Anti-HA co-immunoprecipitation of tagged mimivirus protein R387 from infected Acanthamoeba castellanii

Mimivirus is a giant DNA virus that replicates in cytoplasmic viral factories inside the amoeba Acanthamoeba castellanii. Here the viral gene R387, which encodes a protein of unknown function, was tagged with HA at its native locus in the viral genome. Amoebae infected with this virus were cross-linked with formaldehyde 6 hours after infection, and HA-tagged complexes were pulled down with anti-HA beads. Pull-downs from cells infected with untagged wild-type virus serve as the background control.

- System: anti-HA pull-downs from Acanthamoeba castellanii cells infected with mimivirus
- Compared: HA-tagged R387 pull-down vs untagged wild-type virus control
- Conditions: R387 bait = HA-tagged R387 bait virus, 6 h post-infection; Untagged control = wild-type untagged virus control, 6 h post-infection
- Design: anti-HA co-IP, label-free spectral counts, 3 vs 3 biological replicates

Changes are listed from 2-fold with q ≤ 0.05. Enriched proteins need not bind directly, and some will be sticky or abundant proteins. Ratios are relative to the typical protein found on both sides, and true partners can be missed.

Of 500 proteins tested, 1 was enriched.

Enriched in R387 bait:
id	name	factor	same direction in	q
R387	hypothetical protein	13-fold	3/3	0.0008

The tagged bait itself is strongly enriched, about 12.5-fold over the untagged background. No viral or amoebal partner passed the strict enrichment test, though weaker or transient partners may still have been missed.